Danio rerio phf5a (MCG1346-like protein) [Q6YMR2]

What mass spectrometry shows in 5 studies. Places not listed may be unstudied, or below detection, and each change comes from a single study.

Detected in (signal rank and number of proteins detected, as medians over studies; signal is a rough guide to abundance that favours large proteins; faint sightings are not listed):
• liver	#1800 of 5200 (1 study)
• PAC2 cells	#2600 of 6400 (1 study)
• embryo	#2100 of 3800 (1 study)
• atrium	#2700 of 5300 (1 study)
• larval trunk	#2900 of 5700 (1 study)
• ventricle	#2900 of 5000 (1 study)